**Neurospora crassa NIMA-interacting protein TinC (NCU03125) [Q7SFX0]**

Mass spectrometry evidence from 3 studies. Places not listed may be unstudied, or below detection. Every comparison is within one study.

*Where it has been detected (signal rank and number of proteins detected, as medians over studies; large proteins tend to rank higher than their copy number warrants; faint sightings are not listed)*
- conidia; no. 170 of 3600 (1 study)
- mycelium; no. 250 of 3600 (1 study)
- cultured cells; no. 500 of 3200 (2 studies, 380 to 620)